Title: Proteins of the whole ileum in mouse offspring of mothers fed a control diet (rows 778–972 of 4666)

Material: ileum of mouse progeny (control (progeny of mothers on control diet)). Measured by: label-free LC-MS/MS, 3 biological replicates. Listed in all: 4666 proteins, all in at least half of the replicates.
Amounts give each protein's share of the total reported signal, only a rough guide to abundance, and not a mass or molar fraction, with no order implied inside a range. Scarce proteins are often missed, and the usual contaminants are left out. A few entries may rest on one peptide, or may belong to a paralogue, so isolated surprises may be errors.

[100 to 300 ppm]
gene_name	protein_name
Aadac	Arylacetamide deacetylase
Aars1	Alanine--tRNA ligase, cytoplasmic
Abce1	ATP-binding cassette sub-family E member 1
Abhd14b	Putative protein-lysine deacylase ABHD14B
Acad9	Complex I assembly factor ACAD9, mitochondrial
Acp6	Lysophosphatidic acid phosphatase type 6
Add3	Gamma-adducin
Ahsa1	Activator of 90 kDa heat shock protein ATPase homolog 1
Ahsg	Alpha-2-HS-glycoprotein
Aimp2	Aminoacyl tRNA synthase complex-interacting multifunctional protein 2
Ak3	GTP:AMP phosphotransferase AK3, mitochondrial
Aldh6a1	Methylmalonate-semialdehyde/malonate-semialdehyde dehydrogenase [acylating], mitochondrial
Anp32b	Acidic leucine-rich nuclear phosphoprotein 32 family member B
Ap1m2	AP-1 complex subunit mu-2
Ap2a1	AP-2 complex subunit alpha-1
Apex1	DNA repair nuclease/redox regulator APEX1
Api5	Apoptosis inhibitor 5
Arf4	ADP-ribosylation factor 4
Arf6	ADP-ribosylation factor 6
Arhgdib	Rho GDP-dissociation inhibitor 2
As3mt	Arsenite methyltransferase
Asl	Argininosuccinate lyase
Atl3	Atlastin-3
Atp2a3	Sarcoplasmic/endoplasmic reticulum calcium ATPase 3
Atp2b1	Plasma membrane calcium-transporting ATPase 1
Atp5f1e	ATP synthase F(1) complex subunit epsilon, mitochondrial
Atp5pd	ATP synthase peripheral stalk subunit d, mitochondrial
Bcap31	B-cell receptor-associated protein 31
Blvrb	Flavin reductase (NADPH)
Ca2	Carbonic anhydrase 2
Ca3	Carbonic anhydrase 3
Cab39	Calcium-binding protein 39
Capn2	Calpain-2 catalytic subunit
Cav1	Caveolin-1
Cd9	CD9 antigen
Cep250	Centrosome-associated protein CEP250
Clic5	Chloride intracellular channel protein 5
Cluh	Clustered mitochondria protein homolog
Comt	Catechol O-methyltransferase
Coro2a	Coronin-2A
Cox5a	Cytochrome c oxidase subunit 5A, mitochondrial
Crip1	Cysteine-rich protein 1
Ctrb1	Chymotrypsinogen B
Ctsd	Cathepsin D
Cyp2s1	Cytochrome P450 2S1
Cyp4f14	Leukotriene-B4 omega-hydroxylase 3
Cyp51a1	Lanosterol 14-alpha demethylase
Dctn1	Dynactin subunit 1
Dctn2	Dynactin subunit 2
Ddx17	Probable ATP-dependent RNA helicase DDX17
Ddx21	Nucleolar RNA helicase 2
Dera	Deoxyribose-phosphate aldolase
Dhrs1	Dehydrogenase/reductase SDR family member 1
Dnaja1	DnaJ homolog subfamily A member 1
Dync1li1	Cytoplasmic dynein 1 light intermediate chain 1
Ear3	Eosinophil cationic-type ribonuclease 3
Ecpas	Proteasome adapter and scaffold protein ECM29
Eef1d	Elongation factor 1-delta
Eftud2	116 kDa U5 small nuclear ribonucleoprotein component
Eif3f	Eukaryotic translation initiation factor 3 subunit F
Eif3h	Eukaryotic translation initiation factor 3 subunit H
Eif3i	Eukaryotic translation initiation factor 3 subunit I
Eif3m	Eukaryotic translation initiation factor 3 subunit M
Eif4a2	Eukaryotic initiation factor 4A-II
Eppk1	Epiplakin
Eps8l2	Epidermal growth factor receptor kinase substrate 8-like protein 2
Epx	Eosinophil peroxidase
Erp29	Endoplasmic reticulum resident protein 29
Erp44	Endoplasmic reticulum resident protein 44
Etf1	Eukaryotic peptide chain release factor subunit 1
Farsa	Phenylalanine--tRNA ligase alpha subunit
Fbl	rRNA 2'-O-methyltransferase fibrillarin
Fbp1	Fructose-1,6-bisphosphatase 1
Fis1	Mitochondrial fission 1 protein
Gatd3	Glutamine amidotransferase-like class 1 domain-containing protein 3, mitochondrial
Gfus	GDP-L-fucose synthase
Gimap4	GTPase IMAP family member 4
Gipc2	PDZ domain-containing protein GIPC2
Glod4	Glyoxalase domain-containing protein 4
Glrx	Glutaredoxin-1
Gng12	Guanine nucleotide-binding protein G(I)/G(S)/G(O) subunit gamma-12
Gnpda1	Glucosamine-6-phosphate deaminase 1
Gpa33	Cell surface A33 antigen
Gsdmd	Gasdermin-D
Gspt1	Eukaryotic peptide chain release factor GTP-binding subunit ERF3A
Gstt3	Glutathione S-transferase theta-3
H2-Aa	H-2 class II histocompatibility antigen, A-D alpha chain
H2ax	Histone H2AX
H3c2	Histone H3.2
Heph	Hephaestin
Hexb	Beta-hexosaminidase subunit beta
Hint1	Adenosine 5'-monophosphoramidase HINT1
Hsd11b2	11-beta-hydroxysteroid dehydrogenase type 2
Hspa1a	Heat shock 70 kDa protein 1A
Iars2	Isoleucine--tRNA ligase, mitochondrial
Ilf2	Interleukin enhancer-binding factor 2
Ipo7	Importin-7
Isoc2a	Isochorismatase domain-containing protein 2A
Itgb4	Integrin beta-4
Itln1	Intelectin-1a
Kctd12	BTB/POZ domain-containing protein KCTD12
Kdelr2	ER lumen protein-retaining receptor 2
Lasp1	LIM and SH3 domain protein 1
Lbr	Delta(14)-sterol reductase LBR
Lgals1	Galectin-1
Lman1	Protein ERGIC-53
Lpp	Lipoma-preferred partner homolog
Lrp1	Prolow-density lipoprotein receptor-related protein 1
Map2k1	Dual specificity mitogen-activated protein kinase kinase 1
Mat2a	S-adenosylmethionine synthase isoform type-2
Matr3	Matrin-3
Mep1a	Meprin A subunit alpha
Mgst1	Microsomal glutathione S-transferase 1
Mme	Neprilysin
Mmut	Methylmalonyl-CoA mutase, mitochondrial
Mogs	Mannosyl-oligosaccharide glucosidase
Mpi	Mannose-6-phosphate isomerase
Msra	Mitochondrial peptide methionine sulfoxide reductase
Muc13	Mucin-13
Myo1c	Unconventional myosin-Ic
Naca	Nascent polypeptide-associated complex subunit alpha, muscle-specific form
Naprt	Nicotinate phosphoribosyltransferase
Ndufs7	NADH dehydrogenase [ubiquinone] iron-sulfur protein 7, mitochondrial
Nherf1	Na(+)/H(+) exchange regulatory cofactor NHE-RF1
Nomo1	BOS complex subunit NOMO1
Nop56	Nucleolar protein 56
Nt5c	5'(3')-deoxyribonucleotidase, cytosolic type
Nucb1	Nucleobindin-1
Nudc	Nuclear migration protein nudC
Parp1	Poly [ADP-ribose] polymerase 1
Parva	Alpha-parvin
Pbld2	Phenazine biosynthesis-like domain-containing protein 2
Pcca	Propionyl-CoA carboxylase alpha chain, mitochondrial
Pdxk	Pyridoxal kinase
Pfkl	ATP-dependent 6-phosphofructokinase, liver type
Pgls	6-phosphogluconolactonase
Pgm3	Phosphoacetylglucosamine mutase
Plcd1	1-phosphatidylinositol 4,5-bisphosphate phosphodiesterase delta-1
Pon3	Serum paraoxonase/lactonase 3
Ppp1r7	Protein phosphatase 1 regulatory subunit 7
Prps1	Ribose-phosphate pyrophosphokinase 1
Psmb10	Proteasome subunit beta type-10
Psmc1	26S proteasome regulatory subunit 4
Psmc4	26S proteasome regulatory subunit 6B
Psmc6	26S proteasome regulatory subunit 10B
Psmd6	26S proteasome non-ATPase regulatory subunit 6
Psmd7	26S proteasome non-ATPase regulatory subunit 7
Ptges3	Prostaglandin E synthase 3
Ptgs1	Prostaglandin G/H synthase 1
Ptpn6	Tyrosine-protein phosphatase non-receptor type 6
Rbbp7	Histone-binding protein RBBP7
Rcc1	Regulator of chromosome condensation
Rfk	Riboflavin kinase
Rpl13a	Large ribosomal subunit protein uL13
Rpl32	Large ribosomal subunit protein eL32
Rpl38	Large ribosomal subunit protein eL38
Rps10	Small ribosomal subunit protein eS10
Rps12	Small ribosomal subunit protein eS12
Rps15	Small ribosomal subunit protein uS19
Rras	Ras-related protein R-Ras
Rsu1	Ras suppressor protein 1
Rtn4	Reticulon-4
Ruvbl1	RuvB-like 1
Ruvbl2	RuvB-like 2
Sae1	SUMO-activating enzyme subunit 1
Samm50	Sorting and assembly machinery component 50 homolog
Septin9	Septin-9
Serpinc1	Antithrombin-III
Set	Protein SET
Shmt2	Serine hydroxymethyltransferase, mitochondrial
Slc12a2	Solute carrier family 12 member 2
Slc25a15	Mitochondrial ornithine transporter 1
Slc3a1	Amino acid transporter heavy chain SLC3A1
Slmap	Sarcolemmal membrane-associated protein
Snrpd1	Small nuclear ribonucleoprotein Sm D1
Snrpd2	Small nuclear ribonucleoprotein Sm D2
Snrpn	Small nuclear ribonucleoprotein-associated protein N
Srsf2	Serine/arginine-rich splicing factor 2
Srsf6	Serine/arginine-rich splicing factor 6
Tgm2	Protein-glutamine gamma-glutamyltransferase 2
Tm9sf2	Transmembrane 9 superfamily member 2
Tm9sf3	Transmembrane 9 superfamily member 3
Tmed10	Transmembrane emp24 domain-containing protein 10
Tmed2	Transmembrane emp24 domain-containing protein 2
Tmed9	Transmembrane emp24 domain-containing protein 9
Tnpo1	Transportin-1
Top1	DNA topoisomerase 1
Trim28	Transcription intermediary factor 1-beta
Ttn	Titin
Twf1	Twinfilin-1
Ugt1a7	UDP-glucuronosyltransferase 1A7
Upf1	Regulator of nonsense transcripts 1
Upp1	Uridine phosphorylase 1
Vps4b	Vacuolar protein sorting-associated protein 4B
Yars1	Tyrosine--tRNA ligase, cytoplasmic